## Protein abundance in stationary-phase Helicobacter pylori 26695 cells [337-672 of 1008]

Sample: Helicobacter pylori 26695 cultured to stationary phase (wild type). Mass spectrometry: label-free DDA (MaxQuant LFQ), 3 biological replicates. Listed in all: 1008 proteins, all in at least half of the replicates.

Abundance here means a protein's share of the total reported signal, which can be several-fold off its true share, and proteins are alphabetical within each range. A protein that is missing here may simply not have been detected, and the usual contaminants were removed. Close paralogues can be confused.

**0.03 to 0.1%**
argS – Arginine--tRNA ligase [P56128]
atpC – ATP synthase epsilon chain [P56084]
cagE – Type IV secretion system protein CagE [Q48252]
dapA – 4-hydroxy-tetrahydrodipicolinate synthase [O25657]
def – Peptide deformylase [P56419]
gdhA – NADP-specific glutamate dehydrogenase [P55990]
glk – Glucokinase [O25731]
glyS – Glycine--tRNA ligase beta subunit [P56454]
hom – Homoserine dehydrogenase [P56429]
HP_0232 – UPF0323 lipoprotein HP_0232 [O25018]
HP_0242 – DUF2018 family protein [O25025]
HP_0358 – Outer membrane protein [O25125]
HP_0379 – Alpha-(1,3)-fucosyltransferase [O25142]
HP_0466 – TerB domain-containing protein [O25213]
HP_0524 – Cag pathogenicity island protein (Cag5) [O25260]
HP_0736 – Uncharacterized aminotransferase HP_0736 [O25436]
HP_0837 – LPP20 lipofamily protein [O25508]
HP_0859 – ADP-L-glycero-D-mannoheptose-6-epimerase (RfaD) [O25530]
HP_1088 – Transketolase [O25720]
HP_1099 – 2-dehydro-3-deoxy-phosphogluconate aldolase [O25729]
HP_1182 – ATP_bind_3 domain-containing protein [O25794]
HP_1338 – Putative nickel-responsive regulator [O25896]
HP_1346 – Glyceraldehyde-3-phosphate dehydrogenase (Gap) [O25902]
HP_1399 – Arginase [O25949]
HP_1435 – Protease IV (PspA) [O25976]
HP_1463 – ABC_trans_aux domain-containing protein [O25999]
lepA – Elongation factor 4 [O25122]
lpxA – Acyl-[acyl-carrier-protein]--UDP-N-acetylglucosamine O-acyltransferase [O25927]
lpxD – UDP-3-O-acylglucosamine N-acyltransferase [O24991]
mnmA – tRNA-specific 2-thiouridylase MnmA [O25893]
mqnE – Aminodeoxyfutalosine synthase [O25368]
nuoI – NADH-quinone oxidoreductase subunit I [O25858]
pdxA – 4-hydroxythreonine-4-phosphate dehydrogenase [O26103]
pheS – Phenylalanine--tRNA ligase alpha subunit [P56146]
pyrE – Orotate phosphoribosyltransferase [P56162]
rpsC – Small ribosomal subunit protein uS3 [P56010]
tal – Transaldolase [P56108]
thyX – Flavin-dependent thymidylate synthase [O26061]
tpiA – Triosephosphate isomerase [P56076]
ureE – Urease accessory protein UreE [Q09064]

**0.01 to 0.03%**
accA – Acetyl-coenzyme A carboxylase carboxyl transferase subunit alpha [O25283]
accD – Acetyl-coenzyme A carboxylase carboxyl transferase subunit beta [O25604]
amiF – Formamidase [O25836]
apt – Adenine phosphoribosyltransferase [O25296]
aroA – 3-phosphoshikimate 1-carboxyvinyltransferase [P56197]
aroB – 3-dehydroquinate synthase [P56081]
asd – Aspartate-semialdehyde dehydrogenase [O25801]
atpF – ATP synthase subunit b [P56086]
bamA – Outer membrane protein assembly factor BamA [O25369]
carA – Carbamoyl phosphate synthase small chain [O25835]
cheV3 – Chemotaxis protein CheV3 [O25154]
copA – Copper-transporting ATPase [P55989]
dadA – D-amino acid dehydrogenase [O25597]
dapB – 4-hydroxy-tetrahydrodipicolinate reductase [P94844]
dcd – dCTP deaminase [O25136]
ddl – D-alanine--D-alanine ligase [P56191]
deoB – Phosphopentomutase [P56195]
deoD – Purine nucleoside phosphorylase DeoD-type [P56463]
dnaA – Chromosomal replication initiator protein DnaA [O26057]
dnaB – Replicative DNA helicase DnaB [O25916]
dnaX – DNA polymerase III subunit gamma/tau [O25419]
dut – Deoxyuridine 5'-triphosphate nucleotidohydrolase [O25536]
dxs – 1-deoxy-D-xylulose-5-phosphate synthase [O25121]
fabZ – 3-hydroxyacyl-[acyl-carrier-protein] dehydratase FabZ [O25928]
feoB – Fe(2+) transporter FeoB [O25396]
flgR – Transcriptional regulatory protein FlgR [O25408]
flhF – Flagellar biosynthesis protein FlhF [O25679]
fliG – Flagellar motor switch protein FliG [O25119]
fliW2 – Flagellar assembly factor FliW 2 [O25929]
frdC – Fumarate reductase cytochrome b subunit [O06912]
ftsK – DNA translocase FtsK [O25722]
ftsY – Signal recognition particle receptor FtsY [O25458]
gatC – Glutamyl-tRNA(Gln) amidotransferase subunit C [O25626]
glmM – Phosphoglucosamine mutase [P25177]
glmU – Bifunctional protein GlmU [O25393]
gltX2 – GlutamylGlutaminyl-tRNA synthetase [O25360]
glyQ – Glycine--tRNA ligase alpha subunit [P56453]
gmk – Guanylate kinase [P56103]
gpmI – 2,3-bisphosphoglycerate-independent phosphoglycerate mutase [P56196]
guaC – GMP reductase [O25525]
hcpA – Beta-lactamase HcpA [O25001]
hcpD – Putative beta-lactamase HcpD [O24968]
hemB – Delta-aminolevulinic acid dehydratase [P56074]
hemC – Porphobilinogen deaminase [P56140]
hemL – Glutamate-1-semialdehyde 2,1-aminomutase [P56115]
HP_0028 – Conserved hypothetical secreted protein [O24871]
HP_0031 – Universal stress protein HP_0031 [P64649]
HP_0049 – Agmatine deiminase [O24890]
HP_0062 – ESAT-6/WXG100 family protein [O24902]
HP_0080 – Dentin sialophosphopreproprotein [O24909]
HP_0087 – Lipoprotein [O24914]
HP_0117 – UPF0026 protein HP_0117 [P56080]
HP_0135 – Uncharacterized protein HP_0135 [P64655]
HP_0139 – Conserved hypothetical secreted protein [O24951]
HP_0148 – DUF4006 family protein [O24959]
HP_0181 – CvpA family protein [O24983]
HP_0184 – DUF1882 domain-containing protein [O24984]
HP_0217 – N-acylneuraminate cytidylyltransferase [O25005]
HP_0222 – CopG family transcriptional regulator [O25010]
HP_0229 – Outer membrane protein (Omp6) [O25015]
HP_0233 – GSP_synth domain-containing protein [O25019]
HP_0240 – Octaprenyl-diphosphate synthase (IspB) [O25023]
HP_0254 – Outer membrane protein (Omp8) [O25036]
HP_0267 – Adenosine deaminase [O25046]
HP_0280 – Heat shock protein B (IbpB) [O25057]
HP_0301 – Dipeptide ABC transporter, ATP-binding protein (DppD) [O25072]
HP_0302 – Dipeptide ABC transporter, ATP-binding protein (DppF) [O25073]
HP_0304 – Alginate_lyase domain-containing protein [O25075]
HP_0309 – CN hydrolase domain-containing protein [O25079]
HP_0378 – Cytochrome c biogenesis protein (Ycf5) [O25141]
HP_0396 – Uncharacterized protein HP_0396 [O25157]
HP_0416 – Cyclopropane fatty acid synthase (Cfa) [O25171]
HP_0420 – 4HBT domain-containing protein [O25174]
HP_0421 – Type 1 capsular polysaccharide biosynthesis protein J (CapJ) [O25175]
HP_0422 – Arginine decarboxylase [O25176]
HP_0468 – DUF5644 domain-containing protein [O25214]
HP_0492 – Neuraminyllactose-binding hemagglutinin [O25234]
HP_0507 – Nudix hydrolase domain-containing protein [O25248]
HP_0520 – Cag pathogenicity island protein (Cag1) [O25257]
HP_0525 – Type IV secretion system protein [G5EB02]
HP_0526 – Cag pathogenicity island protein (Cag6) [O25261]
HP_0527 – Cag pathogenicity island protein (Cag7) [O25262]
HP_0530 – Cag pathogenicity island protein (Cag10) [O25265]
HP_0543 – Cag pathogenicity island protein (Cag22) [O25276]
HP_0545 – Cag pathogenicity island protein (Cag24) [O25277]
HP_0546 – Cag pathogenicity island protein (Cag25) [O25278]
HP_0554 – Sialidase [O25280]
HP_0574 – Galactosidase acetyltransferase (LacA) [O25298]
HP_0583 – Flagellar biosynthesis protein FliO [O25305]
HP_0588 – Ferrodoxin-like protein [O25310]
HP_0629 – DUF262 domain-containing protein [O25346]
HP_0631 – Quinone-reactive Ni/Fe hydrogenase, small subunit (HydA) [O25348]
HP_0638 – Outer membrane protein (Omp13) [O25355]
HP_0645 – Soluble lytic murein transglycosylase (Slt) [O25362]
HP_0659 – SurA_N domain-containing protein [O25373]
HP_0679 – Lipopolysaccharide biosynthesis protein (WbpB) [O25390]
HP_0688 – DNA_pol_B_exo2 domain-containing protein [O25397]
HP_0709 – Acetolactate synthase [O25413]
HP_0730 – DUF3837 domain-containing protein [O25430]
HP_0731 – Labile enterotoxin output A [O25431]
HP_0735 – Xanthine guanine phosphoribosyl transferase (Gpt) [O25435]
HP_0740 – UDP-MurNac-pentapeptide presynthetase (MurF) [O25439]
HP_0746 – Fibronectin type III domain-containing protein [O25442]
HP_0757 – Beta-alanine synthetase homolog [O25452]
HP_0773 – NMO domain-containing protein [O25465]
HP_0783 – Secreted protein [O25472]
HP_0813 – Lactamase_B domain-containing protein [O25493]
HP_0852 – HTH HARE-type domain-containing protein [O25523]
HP_0864 – 50S ribosomal protein L22 [O25535]
HP_0884 – DUF342 domain-containing protein [O25550]
HP_0888 – Probable iron chelatin transport ATP-binding protein HP_0888 [O05732]
HP_0893 – Type II toxin-antitoxin system antitoxin [O25553]
HP_0940 – Amino acid ABC transporter, periplasmic binding protein (YckK) [O25594]
HP_0953 – Secreted protein [O25607]
HP_0970 – Nickel-cobalt-cadmium resistance protein (NccB) [O25623]
HP_1002 – Lipoprotein [O25648]
HP_1021 – Response regulator [O25665]
HP_1029 – Flagellar motor switch protein [O25673]
HP_1030 – Flagellar motor switch protein FliN [O25674]
HP_1031 – Flagellar motor switch protein FliM [O25675]
HP_1032 – Alternative transcription initiation factor, sigma-F (FliA) [O25676]
HP_1042 – 3',5'-cyclic-nucleotide phosphodiesterase [O25683]
HP_1075 – Conserved hypothetical secreted protein [O25708]
HP_1089 – PDDEXK_1 domain-containing protein [O25721]
HP_1124 – Tetratricopeptide repeat protein [O25749]
HP_1129 – Putative biopolymer transport protein ExbD-like 1 [O25754]
HP_1137 – ATP synthase F0, subunit b (AtpF) [O25757]
HP_1139 – SpoOJ regulator (Soj) [O25759]
HP_1142 – AAA_13 domain-containing protein [O25761]
HP_1143 – DUF2130 domain-containing protein [O25762]
HP_1207 – HAD family hydrolase [O25808]
HP_1262 – NADH-quinone oxidoreductase [O25852]
HP_1274 – Paralysed flagella protein (PflA) [O25864]
HP_1334 – NYN domain-containing protein [O25892]
HP_1351 – Restriction endonuclease [O25906]
HP_1358 – Helix-turn-helix domain-containing protein [O25912]
HP_1395 – Outer membrane protein (Omp30) [O25945]
HP_1429 – Uncharacterized protein HP_1429 [O25971]
HP_1462 – Secreted protein involved in flagellar motility [O25998]
HP_1464 – Conserved hypothetical secreted protein [O26000]
HP_1477 – Flagella basal body P-ring formation protein FlgA [O26012]
HP_1481 – CN hydrolase domain-containing protein [O26015]
HP_1492 – Conserved hypothetical nifU-like protein [O26025]
HP_1501 – Outer membrane protein (Omp32) [O26031]
HP_1512 – Iron-regulated outer membrane protein (FrpB) [O26042]
HP_1517 – Site-specific DNA-methyltransferase (adenine-specific) [O26046]
HP_1524 – Lipoprotein [O26052]
HP_1526 – Exodeoxyribonuclease (LexA) [O26054]
HP_1527 – Competence protein [O26055]
HP_1553 – DNA helicase [O26077]
HP_1574 – Riboflavin synthase alpha subunit (RibC) [O26094]
hslV – ATP-dependent protease subunit HslV [O25253]
ilvC – Ketol-acid reductoisomerase (NADP(+)) [O25097]
ispH – 4-hydroxy-3-methylbut-2-enyl diphosphate reductase [P65185]
kdsB – 3-deoxy-manno-octulosonate cytidylyltransferase [O25016]
lepB – Signal peptidase I [O25300]
lpxC – UDP-3-O-acyl-N-acetylglucosamine deacetylase [O25692]
lysA – Diaminopimelate decarboxylase [P56129]
lysC – Aspartokinase [O25827]
map – Methionine aminopeptidase [P56102]
menG – Ubiquinone/menaquinone biosynthesis C-methyltransferase UbiE [O26017]
miaB – tRNA-2-methylthio-N(6)-dimethylallyladenosine synthase [P56131]
minE – Cell division topological specificity factor [O25099]
mnmE – tRNA modification GTPase MnmE [O25991]
moaC – Cyclic pyranopterin monophosphate synthase [Q48260]
mog – Molybdopterin adenylyltransferase [P56421]
mqnC – Cyclic dehypoxanthine futalosine synthase [O25370]
murA – UDP-N-acetylglucosamine 1-carboxyvinyltransferase [P56189]
murC – UDP-N-acetylmuramate--L-alanine ligase [O25340]
murE – UDP-N-acetylmuramoyl-L-alanyl-D-glutamate--2,6-diaminopimelate ligase [O26027]
nadC – Probable nicotinate-nucleotide pyrophosphorylase [carboxylating] [O25909]
nrdB – Ribonucleoside-diphosphate reductase subunit beta [P55983]
nuoB – NADH-quinone oxidoreductase subunit B [O25851]
nusB – Transcription antitermination protein NusB [O24853]
panB – 3-methyl-2-oxobutanoate hydroxymethyltransferase [O25698]
panC – Pantothenate synthetase [P56061]
pgbA – Plasminogen-binding protein PgbA [O25249]
pgbB – Plasminogen-binding protein PgbB [O25534]
pgl – 6-phosphogluconolactonase [O25730]
ppk – Polyphosphate kinase [O25654]
prfA – Peptide chain release factor 1 [P55998]
prfB – Peptide chain release factor 2 [P55999]
proC – Pyrroline-5-carboxylate reductase [O25773]
prs – Ribose-phosphate pyrophosphokinase [P56184]
pseI – Pseudaminic acid synthase [O24980]
purB – Adenylosuccinate lyase [P56468]
purD – Phosphoribosylamine--glycine ligase [O25817]
pyrC' – Probable dihydroorotase-like protein [O25045]
pyrD – Dihydroorotate dehydrogenase (quinone) [O25655]
ribA – GTP cyclohydrolase-2 [O08315]
ribB – 3,4-dihydroxy-2-butanone 4-phosphate synthase [O25484]
rimP – Ribosome maturation factor RimP [O25687]
rny – Ribonuclease Y [O25455]
rplN – Large ribosomal subunit protein uL14 [P56039]
rpmA – Large ribosomal subunit protein bL27 [P56050]
rpmB – Large ribosomal subunit protein bL28 [P66142]
rpmF – Large ribosomal subunit protein bL32 [P56054]
rpmG – Large ribosomal subunit protein bL33 [P66217]
rpmH – Large ribosomal subunit protein bL34 [P66246]
rpmI – Large ribosomal subunit protein bL35 [P66269]
rpsK – Small ribosomal subunit protein uS11 [P56018]
rpsP – Small ribosomal subunit protein bS16 [P56023]
rpsU – Small ribosomal subunit protein bS21 [P56028]
rqcP – RQC P-site tRNA stabilizing factor [O25966]
ruvB – Holliday junction branch migration complex subunit RuvB [O25699]
sdaA – L-serine dehydratase [P56072]
secD – Protein translocase subunit SecD [O26074]
secF – Protein translocase subunit SecF [O26073]
tatA – Sec-independent protein translocase protein TatA [O25088]
trhP – tRNA hydroxylation protein P [P56113]
trpA – Tryptophan synthase alpha chain [P56141]
trpB – Tryptophan synthase beta chain [P56142]
trpG – Anthranilate synthase component 2 [O25868]
ubiX – Flavin prenyltransferase UbiX [O26011]
uvrA – UvrABC system protein A [P56474]
xseB – Exodeoxyribonuclease 7 small subunit [O26016]
yidC – Membrane protein insertase YidC [O25989]
zwf – Glucose-6-phosphate 1-dehydrogenase [P56110]

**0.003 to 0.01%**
arsS – Sensor histidine kinase ArsS [O24972]
corA – Magnesium transport protein CorA [O25901]
csrA – Translational regulator CsrA [O25983]
der – GTPase Der [O25505]
dnaJ – Chaperone protein DnaJ [O25890]
exbB – Biopolymer transport protein ExbB [O25897]
exbD – Biopolymer transport protein ExbD [O25898]
gapA – Glyceraldehyde-3-phosphate dehydrogenase [P55971]
gpsA – Glycerol-3-phosphate dehydrogenase [NAD(P)+] [O25614]
HP_0013 – ATP-binding protein [O24858]
HP_0020 – Carboxynorspermidine/carboxyspermidine decarboxylase [O24865]
HP_0054 – Adenine/cytosine DNA methyltransferase [O24895]
HP_0063 – 5-amino-6-(5-phosphoribosylamino)uracil reductase [O24903]
HP_0091 – Type-2 restriction enzyme [O24917]
HP_0150 – Inner membrane protein [O24961]
HP_0167 – 2-oxoglutarate:acceptor oxidoreductase [O24974]
HP_0172 – Molybdopterin molybdenumtransferase [O24977]
HP_0199 – YopX domain-containing protein [O24992]
HP_0382 – Zinc-metallo protease (YJR117W) [O25144]
HP_0407 – Biotin sulfoxide reductase (BisC) [O25163]
HP_0408 – Signal peptide-containing protein [O25164]
HP_0469 – tRNA_edit domain-containing protein [O25215]
HP_0472 – Outer membrane protein (Omp11) [O25218]
HP_0473 – Molybdenum ABC transporter, periplasmic molybdate-binding protein (ModA) [O25219]
HP_0486 – Outer membrane beta-barrel protein HofC [O25230]
HP_0490 – Putative potassium channel protein, putative [O25233]
HP_0522 – Cag pathogenicity island protein (Cag3) [O25258]
HP_0538 – Cag pathogenicity island protein (Cag17) [O25271]
HP_0573 – DUF2746 domain-containing protein [O25297]
HP_0593 – Adenine specific DNA methyltransferase (Mod) [O25315]
HP_0597 – Peptidoglycan glycosyltransferase [O25319]
HP_0609 – Toxin [O25330]
HP_0637 – Lipoprotein [O25354]
HP_0686 – Iron(III) dicitrate transport protein (FecA) [O25395]
HP_0689 – DNA_pol_B_exo2 domain-containing protein [O25398]
HP_0699 – Periplasmic protein [O25406]
HP_0780 – Tat pathway signal sequence domain protein [O25469]
HP_0826 – Lipooligosaccharide 5G8 epitope biosynthesis-associated protein (Lex2B) [O25500]
HP_0842 – DNA mismatch repair protein MutS [O25513]
HP_0948 – LapA family protein [O25602]
HP_1001 – PZ8b [O25647]
HP_1240 – Nucleoside triphosphate pyrophosphatase [O25838]
HP_1264 – NADH-ubiquinone oxidoreductase chain E [O25854]
HP_1265 – NADH dehydrogenase I chain F [O25855]
HP_1366 – Type IIS restriction enzyme R protein (MBOIIR) [O25919]
HP_1433 – Site-specific DNA-methyltransferase (adenine-specific) [O25974]
HP_1446 – Putative biopolymer transport protein ExbD-like 2 [P64101]
HP_1455 – DUF4179 domain-containing protein [O25994]
HP_1459 – Uncharacterized RNA pseudouridine synthase HP_1459 [P55986]
HP_1469 – Outer membrane protein (Omp31) [O26005]
HP_1530 – Purine nucleoside phosphorylase (PunB) [O26058]
HP_1539 – Cytochrome b [O26064]
HP_1579 – DUF4363 family protein [O26099]
hypA – Hydrogenase/urease maturation factor HypA [P0A0U4]
infA – Translation initiation factor IF-1 [P65108]
metN – Methionine import ATP-binding protein MetN [O26096]
minC – Probable septum site-determining protein MinC [O25693]
motA – Motility protein A [P65410]
mqnD – 1,4-dihydroxy-6-naphtoate synthase [O24963]
mtnN – Aminodeoxyfutalosine nucleosidase [O24915]
mutS2 – Endonuclease MutS2 [O25338]
obg – GTPase Obg [O25074]
pgi – Glucose-6-phosphate isomerase [O25781]
plsC – 1-acyl-sn-glycerol-3-phosphate acyltransferase [O25903]
pseB – UDP-N-acetylglucosamine 4,6-dehydratase (inverting) [O25511]
purU – Formyltetrahydrofolate deformylase [O25975]
pyrC – Dihydroorotase [P56465]
queC – 7-cyano-7-deazaguanine synthase [O25356]
queH – Epoxyqueuosine reductase QueH [O24926]
recN – DNA repair protein RecN [O25943]
rimO – Ribosomal protein uS12 methylthiotransferase RimO [O25434]
rlpA – Endolytic peptidoglycan transglycosylase RlpA [O26091]
rpsZ – Small ribosomal subunit protein uS14 [P56021]
selA – L-seryl-tRNA(Sec) selenium transferase [O26043]
tonB – Protein TonB [O25899]
topA – DNA topoisomerase 1 [P55991]
trpD – Anthranilate phosphoribosyltransferase [P56737]
uvrB – UvrABC system protein B [P94846]